Bos taurus P13753, BOLA class I histocompatibility antigen, alpha chain BL3-7

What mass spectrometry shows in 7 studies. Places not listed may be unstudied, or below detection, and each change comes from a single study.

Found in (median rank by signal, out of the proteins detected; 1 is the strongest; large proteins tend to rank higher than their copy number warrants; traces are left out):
  testis — #87 of 4400 (1 study)
  anterior pituitary — #1100 of 3800 (1 study)
  corpus luteum — #770 of 1700 (1 study)

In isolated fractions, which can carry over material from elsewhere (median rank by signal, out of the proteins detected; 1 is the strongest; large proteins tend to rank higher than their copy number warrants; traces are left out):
  uterine fluid, extracellular vesicles — #210 of 2100 (1 study)
  blood serum, filter-retained particles — #230 of 1100 (1 study)
  heart, mitochondria — #680 of 3500 (1 study)

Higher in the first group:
  estrous cycle day >18 vs day 13-17 (regression) — corpus luteum of German Fleckvieh dairy cows — 2× (n=8)

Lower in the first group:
  conventional differentiation medium vs undifferentiated myoblasts in myoblast medium — primary bovine myoblast lines derived from skeletal muscle and expanded in culture — 1.7× (n=2)